== MPRIP Myosin phosphatase Rho-interacting protein in Homo sapiens (entries 1 to 298 of 894) ==

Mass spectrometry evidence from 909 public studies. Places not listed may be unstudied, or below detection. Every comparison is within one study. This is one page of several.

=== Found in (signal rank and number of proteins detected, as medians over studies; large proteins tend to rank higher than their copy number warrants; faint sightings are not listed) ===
• mesangial cells: no. 180 of 6800 (1 study)
• EGI-1 cells: no. 180 of 5800 (1 study)
• fibroblasts (Homo sapiens with Murine respirovirus): no. 280 of 7300 (1 study)
• BT-20 cells: no. 300 of 8100 (1 study)
• valve interstitial cells: no. 320 of 7600 (1 study)
• osteoblasts: no. 320 of 7100 (1 study)
• cultured breast cell line: no. 320 of 6900 (1 study)
• astrocytes (Homo sapiens with Human immunodeficiency virus 1 with Severe acute respiratory syndrome coronavirus 2): no. 320 of 5600 (1 study)
• luminal progenitor cells: no. 340 of 5800 (1 study)
• astrocytes (Homo sapiens with Severe acute respiratory syndrome coronavirus 2): no. 340 of 5600 (1 study)
• HLE-B3 cells: no. 330 of 4600 (1 study)
• prefrontal cortex: no. 470 of 8500 (1 study)
• astrocytes: no. 380 of 5600 (1 study)
• fibroblasts (Homo sapiens with Human betaherpesvirus 5): no. 430 of 6900 (1 study)
• QH cells: no. 330 of 3500 (1 study)
• RERF-LC-KJ cells: no. 320 of 3300 (1 study)
• H1975 cells: no. 310 of 3000 (1 study)
• H460 cells: no. 320 of 3000 (1 study)
• glomerulus: no. 260 of 1800 (4 studies, 200 to 350)
• hepatic stellate cells: no. 500 of 6400 (1 study)
• bronchial epithelial cells (Homo sapiens with Severe acute respiratory syndrome-related coronavirus): no. 460 of 5400 (1 study)
• bronchial epithelial cells (Homo sapiens with Severe acute respiratory syndrome coronavirus 2): no. 470 of 5400 (1 study)
• HFFF2 cells: no. 540 of 6700 (1 study)
• HFFF-TERT fibroblasts: no. 550 of 6900 (2 studies, 280 to 830)
• myoblasts (Homo sapiens with Zika virus): no. 390 of 3300 (1 study)
• myoblasts: no. 400 of 3400 (1 study)
• SU.86.86 cells: no. 610 of 7900 (1 study)
• kidney tubular epithelial cells: no. 670 of 9200 (1 study)
• HFFF-TERT fibroblasts (Homo sapiens with Vaccinia virus): no. 590 of 6900 (2 studies, 310 to 860)
• A549-hACE2 cells (Homo sapiens with Severe acute respiratory syndrome coronavirus 2): no. 590 of 6700 (1 study)
• HFFF-TERT fibroblasts (Homo sapiens with Human betaherpesvirus 5): no. 610 of 7000 (2 studies, 510 to 720)
• A549-hACE2 cells: no. 600 of 6700 (1 study)
• Hs 578T cells: no. 570 of 5600 (2 studies, 390 to 750)
• bone marrow-derived mesenchymal stromal cells: no. 200 of 650 (1 study)
• bone marrow mesenchymal stem cells: no. 580 of 5500 (2 studies, 520 to 640)
• HFE145 cells: no. 390 of 2400 (1 study)
• hTERT RPE-1 cells: no. 680 of 7100 (3 studies, 600 to 1500)
• HSB-2 cells: no. 470 of 3300 (1 study)
• giant cell tumor of bone cells: no. 680 of 7000 (1 study)
• N/TERT-1 keratinocytes: no. 680 of 6900 (1 study)
• LOUCY cells: no. 500 of 3600 (1 study)
• proximal tubular epithelial cells: no. 660 of 6400 (1 study)
• 1BR3-hTERT cells: no. 740 of 7400 (1 study)
• HaCaT cells (Homo sapiens with Human alphaherpesvirus 1): no. 650 of 5800 (1 study)
• HPB-ALL cells: no. 510 of 3200 (1 study)
• AC16 cells (Homo sapiens with Severe acute respiratory syndrome coronavirus 2): no. 590 of 4400 (1 study)
• embryoid bodies: no. 770 of 7200 (1 study)
• synovial fibroblasts: no. 580 of 4100 (2 studies, 540 to 630)
• OCI-Ly1 cells: no. 820 of 7900 (1 study)
• coronary artery smooth muscle cells: no. 550 of 3600 (2 studies, 450 to 650)
• LM2 cells: no. 800 of 7400 (1 study)
• ALL-SIL cells: no. 540 of 3300 (1 study)
• A549 cells (Homo sapiens with Human adenovirus C serotype 5): no. 720 of 5600 (1 study)
• foreskin fibroblasts: no. 670 of 4900 (2 studies, 140 to 1200)
• bone marrow mesenchymal stromal cells: no. 670 of 4800 (2 studies, 540 to 800)
• H441 cells: no. 850 of 7600 (3 studies, 800 to 2000)
• WI-38 cells: no. 490 of 2500 (1 study)
• SNU-C5 cells: no. 890 of 8000 (1 study)
• osteosarcoma cells: no. 840 of 7100 (1 study)
• P12-ICHIKAWA cells: no. 580 of 3300 (1 study)
• HFFF-TERT fibroblasts (Homo sapiens with human cytomegalovirus): no. 760 of 5800 (1 study)
• KARPAS-45 cells: no. 590 of 3400 (1 study)
• pancreatic neuroendocrine neoplasm: no. 850 of 7000 (1 study)
• SNU-C5 cells (Homo sapiens with Escherichia coli): no. 980 of 9100 (1 study)
• white matter: no. 850 of 6900 (1 study)
• iPSC-derived neural cells: no. 940 of 8300 (1 study)
• meibomian gland carcinoma cells: no. 640 of 3800 (1 study)
• synovial membrane: no. 870 of 7000 (1 study)
• TT cells: no. 940 of 8100 (1 study)
• BJ fibroblasts: no. 530 of 2500 (1 study)
• glomeruli: no. 660 of 3800 (2 studies, 390 to 940)
• A549 cells (Homo sapiens with Influenza A virus): no. 920 of 7100 (4 studies, 610 to 2400)
• RT-112 cells: no. 550 of 2600 (1 study)
• OVCAR-8 cells: no. 850 of 6000 (3 studies, 580 to 1500)
• PEER cells: no. 640 of 3400 (1 study)
• Tig120 fibroblasts: no. 640 of 3500 (1 study)
• JJN-3 cells: no. 1000 of 8400 (1 study)
• kidney tubulointerstitium: no. 910 of 6800 (1 study)
• SW1990 cells: no. 920 of 7000 (1 study)
• breast cell lines: no. 540 of 2300 (1 study)
• iPSC-derived retinal pigment epithelium: no. 980 of 7600 (1 study)
• A549 cells (Homo sapiens with Influenza B virus): no. 830 of 5300 (1 study)
• pancreatic stellate cells: no. 370 of 1000 (1 study)
• HCCLM3 cells: no. 900 of 5800 (1 study)
• MDA-MB-231-LM2 cells: no. 900 of 5600 (1 study)
• SK-MEL-2 cells: no. 970 of 6600 (1 study)
• cardiac organoids: no. 980 of 6600 (1 study)
• HaCaT cells: no. 1000 of 7100 (4 studies, 650 to 3600)
• iPSC-derived neuronal cells: no. 1100 of 7600 (1 study)
• spleen: no. 730 of 3200 (1 study)
• cancer-associated fibroblasts: no. 1100 of 6700 (2 studies, 700 to 1500)
• HFF-1 cells (Homo sapiens with Human betaherpesvirus 5): no. 940 of 5100 (1 study)
• SK-N-SH cells (Homo sapiens with Severe acute respiratory syndrome coronavirus 2): no. 910 of 4600 (1 study)
• A1847 cells: no. 890 of 4400 (1 study)
• renal proximal tubular epithelial cells (Homo sapiens with BK polyomavirus): no. 1200 of 7500 (1 study)
• HCA2 fibroblasts: no. 600 of 2000 (1 study)
• A-498 cells: no. 990 of 5300 (2 studies, 370 to 1600)
• ERα-CALUX cells: no. 930 of 4700 (1 study)
• dermal lymphatic endothelial cells: no. 930 of 4600 (1 study)
• C-28/I2 cells: no. 840 of 3800 (1 study)
• NCI-H929 cells: no. 1300 of 8500 (1 study)
• A549-ACE2 cells (Homo sapiens with Severe acute respiratory syndrome coronavirus 2): no. 1000 of 5700 (3 studies, 900 to 2100)
• PANC-1 and stellate cell co-culture: no. 650 of 2200 (1 study)
• COR-L24 cells: no. 1300 of 8500 (1 study)
• SCC13 cells: no. 920 of 4400 (1 study)
• BT-549 cells: no. 1200 of 7000 (3 studies, 1000 to 2000)
• renal proximal tubular epithelial cells: no. 1200 of 7500 (1 study)
• ARPE-19 cells: no. 1100 of 6600 (2 studies, 390 to 1900)
• A549 cells: no. 1100 of 6300 (26 studies, middle half 690 to 2000)
• lentoid bodies: no. 1300 of 8700 (1 study)
• HFF-1 cells (Homo sapiens with Monkeypox virus): no. 780 of 3000 (1 study)
• tumor: no. 1100 of 6200 (1 study)
• NCI-H292 cells: no. 1100 of 6000 (1 study)
• pancreatic tumor stroma: no. 630 of 1900 (1 study)
• LS180 cells: no. 1500 of 11000 (1 study)
• SUM159PT cells: no. 1100 of 5600 (5 studies, 680 to 2100)
• ABC-1 cells: no. 850 of 3300 (1 study)
• NCI-H1568 cells: no. 1300 of 7200 (1 study)
• 1321N1 cells: no. 1600 of 11000 (1 study)
• dental pulp stem cells: no. 990 of 4400 (1 study)
• 143B cells: no. 1000 of 4500 (1 study)
• dermal fibroblasts: no. 1100 of 5300 (10 studies, middle half 760 to 1700)
• A549-ACE2 cells (Homo sapiens with Severe acute respiratory syndrome-related coronavirus): no. 1100 of 5700 (1 study)
• BJ-5ta cells: no. 1200 of 6400 (1 study)
• cardiac fibroblasts: no. 860 of 3200 (2 studies, 680 to 1000)
• A549 cells (Homo sapiens with Severe acute respiratory syndrome coronavirus 2): no. 990 of 4100 (4 studies, 460 to 1400)
• mesenchymal stem cells: no. 1100 of 4800 (4 studies, 860 to 1500)
• low-grade serous ovarian carcinoma cell lines: no. 1200 of 5500 (1 study)
• A549-ACE2 cells: no. 1200 of 5700 (3 studies, 1200 to 2100)
• Capan-2 cells: no. 1100 of 4900 (1 study)
• urothelial cells (Homo sapiens with BK polyomavirus): no. 1400 of 7500 (1 study)
• MEL202 R625G-DEG cells: no. 1400 of 7900 (1 study)
• urothelial cells: no. 1400 of 7500 (1 study)
• NCI-H1975 cells: no. 1200 of 5500 (2 studies, 970 to 1400)
• RPTEC/TERT1 cells: no. 940 of 3300 (2 studies, 880 to 1000)
• glioblastoma cells: no. 1300 of 6800 (4 studies, 1200 to 2800)
• HT-1080 cells: no. 1200 of 5000 (5 studies, 550 to 3400)
• SiHa cells (Homo sapiens with Human papillomavirus type 16): no. 1000 of 3900 (1 study)
• HK-2 cells (Homo sapiens with Severe acute respiratory syndrome coronavirus 2): no. 1100 of 4300 (1 study)
• retinal pigment epithelium: no. 1400 of 7100 (1 study)
• HBEC3-KT cells: no. 1100 of 4600 (1 study)
• pericytes (Homo sapiens with Human immunodeficiency virus 1 with Severe acute respiratory syndrome coronavirus 2): no. 1300 of 6500 (1 study)
• SK-BR-3 cells: no. 1300 of 5600 (3 studies, 1000 to 2200)
• pericytes (Homo sapiens with Severe acute respiratory syndrome coronavirus 2): no. 1400 of 6500 (1 study)
• WM239A cells: no. 1400 of 7200 (1 study)
• HPNE cells: no. 1200 of 4900 (1 study)
• kidney tubules: no. 1200 of 5000 (1 study)
• heart left ventricle: no. 1300 of 5500 (3 studies, 1200 to 2500)
• fibroblasts: no. 1300 of 5700 (6 studies, 280 to 1700)
• U251 cells: no. 1300 of 5400 (3 studies, 1000 to 2700)
• SKOV3-IP1 cells: no. 1400 of 6300 (1 study)
• midbrain organoids: no. 1100 of 4400 (2 studies, 400 to 1900)
• SK-MEL-28 cells: no. 1800 of 11000 (1 study)
• PNT1A cells: no. 1300 of 5300 (1 study)
• KM12L4a cells: no. 1300 of 5600 (1 study)
• bladder cancer cell lines: no. 1200 of 4900 (1 study)
• pericytes: no. 1400 of 6500 (1 study)
• HFFF2 cells (Homo sapiens with Human betaherpesvirus 5): no. 1500 of 6800 (1 study)
• NALM-6 cells: no. 1600 of 8100 (1 study)
• cancer cell lines: no. 1500 of 6900 (2 studies, 1400 to 1600)
• pancreatic tumor: no. 1300 of 5100 (4 studies, 510 to 1500)
• blood platelets: no. 1000 of 3200 (3 studies, 790 to 1300)
• aortic smooth muscle cells: no. 1300 of 5300 (1 study)
• KBM-7 cells: no. 1600 of 7500 (1 study)
• HFF-1 cells: no. 1200 of 4700 (4 studies, 630 to 2300)
• CHP-212 cells: no. 790 of 1900 (1 study)
• SNU-387 cells: no. 1400 of 6300 (2 studies, 1000 to 1900)
• MD55A3 cells: no. 1600 of 7700 (1 study)
• H4 cells: no. 1300 of 5100 (1 study)
• visceral adipose tissue: no. 920 of 2500 (1 study)
• pancreatic islets: no. 1300 of 4700 (3 studies, 1300 to 2400)
• HMC3 cells: no. 1700 of 8100 (2 studies, 1300 to 2000)
• skin fibroblasts: no. 1200 of 4100 (9 studies, middle half 920 to 1500)
• 293T cells: no. 1600 of 7600 (1 study)
• Calu-3 cells (Homo sapiens with Severe acute respiratory syndrome coronavirus 2): no. 1600 of 7400 (3 studies, 690 to 3300)
• pleura: no. 1400 of 5500 (1 study)
• NUGC-4 cells: no. 930 of 2300 (1 study)
• NCI-H838 cells: no. 1100 of 3100 (1 study)
• 293T cells (Homo sapiens with Severe acute respiratory syndrome coronavirus 2): no. 1700 of 7600 (1 study)
• alveolar type 2 epithelial cells: no. 990 of 2600 (1 study)
• DKFZ-BT66 cells: no. 1500 of 5700 (1 study)
• bronchial epithelial cells: no. 1300 of 4600 (2 studies, 530 to 2100)
• liver sinusoidal endothelial cells: no. 1600 of 6800 (1 study)
• melanoma: no. 1700 of 7400 (2 studies, 830 to 2500)
• low-grade serous ovarian cancer cells: no. 1100 of 3400 (1 study)
• iPSC-derived myoblasts: no. 1500 of 5700 (1 study)
• MDA-MB-468 cells: no. 1500 of 6200 (4 studies, 1400 to 2100)
• RPE1 cells: no. 1200 of 3800 (4 studies, 980 to 2000)
• thoracic aorta: no. 1600 of 6800 (1 study)
• skeletal muscle myotubes: no. 1200 of 3400 (2 studies, 580 to 1700)
• pheochromocytoma cells: no. 1200 of 3600 (1 study)
• MDA-MB-231 cells: no. 1400 of 4700 (34 studies, middle half 1000 to 1800)
• cholangiocytes: no. 1700 of 7500 (1 study)
• organotypic epidermis: no. 1700 of 6700 (1 study)
• fibroblasts (Homo sapiens with human cytomegalovirus): no. 1600 of 6600 (1 study)
• induced neurons: no. 1800 of 7600 (3 studies, 1400 to 2900)
• embryonic stem cells: no. 1800 of 8000 (4 studies, 1000 to 2700)
• OCI-AML3 cells: no. 1500 of 5200 (2 studies, 980 to 2000)
• podocytes: no. 1100 of 2900 (1 study)
• KYSE-270 cells: no. 1900 of 8300 (1 study)
• OVCAR-3 cells: no. 1800 of 7300 (3 studies, 1400 to 3500)
• HMEC-1 cells: no. 1200 of 3300 (1 study)
• iPSC-derived astrocytes (Homo sapiens with JC polyomavirus): no. 1800 of 7600 (1 study)
• epithelium overlying fibroblastic foci: no. 1100 of 2500 (1 study)
• craniopharyngioma: no. 1300 of 3600 (1 study)
• kidney: no. 1300 of 3900 (5 studies, 1000 to 1800)
• trophectoderm stem cells: no. 1200 of 3000 (1 study)
• adipose-derived stem cells: no. 1200 of 3100 (1 study)
• hCMEC/D3 cells: no. 1600 of 5500 (2 studies, 550 to 2600)
• cytotrophoblast progenitor cells: no. 1200 of 2900 (1 study)
• lung: no. 1200 of 3400 (9 studies, middle half 1200 to 1600)
• SK-N-SH cells: no. 1200 of 3300 (1 study)
• menstrual blood-derived mesenchymal stem cells: no. 770 of 1300 (1 study)
• SF188 cells: no. 1100 of 2800 (1 study)
• carotid atherosclerotic plaque: no. 1400 of 4400 (1 study)
• HBLAK cells: no. 1100 of 2400 (1 study)
• gastric cancer cell lines: no. 1900 of 7500 (1 study)
• metastatic pancreatic ductal adenocarcinoma tumor: no. 1800 of 7000 (1 study)
• PSN1 cells: no. 2100 of 8900 (1 study)
• keratinocytes: no. 1400 of 4300 (3 studies, 790 to 1600)
• urinary bladder: no. 870 of 1600 (1 study)
• U-87 MG cells: no. 2000 of 7900 (2 studies, 1500 to 2400)
• myotubes: no. 1300 of 3700 (2 studies, 1100 to 1600)
• endothelial cells: no. 1500 of 4300 (1 study)
• placental villi: no. 1300 of 3200 (1 study)
• SK-N-SH cells (Homo sapiens with Japanese encephalitis virus): no. 1300 of 3200 (1 study)
• iPSC-derived astrocytes: no. 1900 of 6800 (4 studies, 1300 to 2500)
• THP-1 macrophages: no. 1400 of 4000 (4 studies, 430 to 3500)
• enteroids: no. 1800 of 6300 (1 study)
• trophectoderm-like cells: no. 2100 of 8600 (1 study)
• SUIT-2.028 cells: no. 970 of 1700 (1 study)
• Huh7 cells (Homo sapiens with Severe acute respiratory syndrome coronavirus 2): no. 2000 of 7600 (1 study)
• platelets: no. 1400 of 3500 (4 studies, 860 to 1700)
• SK-N-SH cells (Homo sapiens with West Nile virus): no. 1300 of 3200 (1 study)
• dermal microvascular endothelial cells: no. 1900 of 6700 (2 studies, 870 to 3000)
• KM12C cells: no. 1900 of 6800 (1 study)
• trophoblast stem cells: no. 1700 of 5200 (2 studies, 630 to 2800)
• BxPC-3 cells: no. 1400 of 3300 (3 studies, 980 to 1400)
• articular chondrocytes: no. 2000 of 7200 (1 study)
• GAMG cells: no. 2000 of 7000 (2 studies, 1900 to 2100)
• PC-3 and PC-3M cells: no. 1200 of 2600 (1 study)
• pancreatic stroma: no. 1800 of 5300 (1 study)
• Caco-2 cells: no. 1900 of 6000 (4 studies, 990 to 2600)
• placental villi (Homo sapiens with Zika virus): no. 1400 of 3200 (1 study)
• T47D cells: no. 1800 of 5600 (3 studies, 1500 to 2900)
• Expi293F cells: no. 1400 of 3400 (1 study)
• perirhinal cortex: no. 1700 of 4900 (1 study)
• cortical organoids: no. 1800 of 5400 (2 studies, 1300 to 2400)
• HUVEC-CS cells: no. 1900 of 5900 (1 study)
• HPAF-II cells: no. 1300 of 2700 (3 studies, 850 to 1400)
• tumor pericytes: no. 1800 of 5600 (1 study)
• MCF10A cells: no. 2100 of 7200 (5 studies, 1000 to 3300)
• PC-3 cells: no. 1900 of 5800 (10 studies, middle half 1400 to 2200)
• nasal mucosa: no. 1600 of 4000 (1 study)
• HUVEC: no. 2000 of 6500 (5 studies, 1600 to 3600)
• LPS141 cells: no. 2100 of 6600 (1 study)
• Ishikawa cells: no. 2100 of 6800 (1 study)
• Caco-2 cells (Homo sapiens with Severe acute respiratory syndrome coronavirus 2): no. 1800 of 5100 (4 studies, 1600 to 2600)
• kidney cortex: no. 1700 of 4600 (2 studies, 1400 to 2100)
• pancreatic cancer cells: no. 2000 of 6300 (3 studies, 1600 to 2700)
• T24 cells: no. 1400 of 3000 (3 studies, 1100 to 3200)
• infrarenal aorta: no. 1200 of 2300 (1 study)
• colon cancer cells: no. 2000 of 6100 (1 study)
• RCC4 cells: no. 2000 of 6300 (1 study)
• endothelial colony forming cells: no. 2400 of 8300 (1 study)
• MCF7 and T47D cells: no. 2200 of 7400 (1 study)
• Purkinje cells: no. 1500 of 3400 (1 study)
• KGN cells: no. 1700 of 4100 (3 studies, 660 to 2200)
• HPAC cells: no. 1700 of 4300 (2 studies, 1600 to 1800)
• soleus muscle: no. 2000 of 5800 (1 study)
• SK-OV-3 cells: no. 1700 of 4400 (4 studies, 780 to 2000)
• iPSC-derived endothelial cells: no. 2100 of 6700 (1 study)
• MRC-5 cells: no. 1600 of 3500 (1 study)
• SNU-423 cells: no. 2100 of 6600 (1 study)
• Flp-In T-REx 293 cells: no. 2400 of 8300 (1 study)
• KM12SM cells: no. 2200 of 6700 (1 study)
• pancreatic tumor epithelium: no. 1500 of 3200 (1 study)
• colon submucosa/wall: no. 1500 of 3000 (1 study)
• SW48 cells: no. 1500 of 3400 (1 study)
• bone marrow mesenchymal progenitor cells: no. 1600 of 3500 (1 study)
• LS1034 cells: no. 2400 of 7900 (1 study)
• OPM-2 cells: no. 2400 of 8100 (1 study)
• pancreas: no. 2100 of 6200 (3 studies, 1600 to 3100)
• LM3 cells: no. 1900 of 5300 (1 study)
• Calu-3 cells: no. 2300 of 7400 (2 studies, 1400 to 3200)
• adrenal gland: no. 2100 of 6300 (3 studies, 2100 to 3500)
• VCaP cells: no. 2100 of 6300 (2 studies, 1900 to 2400)
• AsPC-1 cells: no. 1700 of 4000 (3 studies)
• A375 cells: no. 2100 of 6000 (13 studies, middle half 1900 to 2700)
• 22Rv1 cells: no. 2100 of 6000 (5 studies, 1000 to 3800)
• BT-474 cells: no. 2100 of 5600 (3 studies, 1600 to 5000)
• SW480 cells: no. 2300 of 6900 (7 studies, 1500 to 3500)
• SUIT-2 cells: no. 1400 of 2500 (1 study)
• VM-Cub-1 cells: no. 1400 of 2400 (1 study)
• ACH-3P cells: no. 1400 of 2600 (1 study)
• MFM223 and MDA-MB-231 cells: no. 2300 of 6900 (1 study)
• U2OS cells: no. 2300 of 6600 (13 studies, middle half 1500 to 2600)
• blood outgrowth endothelial cells: no. 2600 of 8300 (1 study)